== Taok3 – Serine/threonine-protein kinase TAO3 in Rattus norvegicus ==

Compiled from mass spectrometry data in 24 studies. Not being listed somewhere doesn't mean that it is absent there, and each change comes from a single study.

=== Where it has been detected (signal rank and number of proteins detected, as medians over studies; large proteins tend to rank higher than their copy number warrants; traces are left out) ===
• NR8383 cells  no. 1100 of 3700 (2 studies, 730 to 1500)
• NR8383 macrophages  no. 800 of 1300 (1 study)
• neurointermediate lobe of pituitary  no. 2000 of 7800 (1 study)
• biotube graft  no. 1000 of 1600 (1 study)
• spleen  no. 1500 of 2600 (1 study)
• lung  no. 2700 of 7600 (2 studies, 2500 to 2800)
• INS-1 832/13 cells  no. 1800 of 3200 (1 study)
• liver  no. 1900 of 3600 (8 studies, middle half 1600 to 2200)
• Sertoli cells  no. 2200 of 4400 (1 study)
• brain  no. 1900 of 2800 (1 study)
• testis  no. 2000 of 2900 (3 studies, 1900 to 2800)
• INS-1 cells  no. 2600 of 5000 (1 study)
• INS-1E cells  no. 3900 of 10000 (1 study)
• lateral septum  no. 2400 of 3800 (1 study)
• spermatocytes  no. 2600 of 4300 (1 study)
• R28 cells  no. 2600 of 4200 (1 study)
• kidney  no. 4000 of 6200 (2 studies, 3100 to 5000)
• bone marrow mesenchymal stromal cells  no. 4700 of 7300 (1 study)

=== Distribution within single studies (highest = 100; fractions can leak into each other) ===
• fractions of INS-1E cells: cytoplasm 100, whole 64, membranes 57, nucleus 14

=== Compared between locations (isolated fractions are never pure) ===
• nucleus vs total lysate — Rattus norvegicus INS-1E cells — 4.5x lower (n=3)

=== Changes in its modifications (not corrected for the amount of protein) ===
• S324 phosphorylation (Q53UA7): aripiprazole vs untreated — differentiated rat L6 myotubes — 3.1x lower (n=4)
• S346 phosphorylation (Q53UA7): DNP vs untreated — differentiated rat L6 myotubes — 3.2x higher (n=4)
• S359 phosphorylation (Q53UA7): TPA vs untreated — differentiated rat L6 myotubes — 1.9x higher (n=3)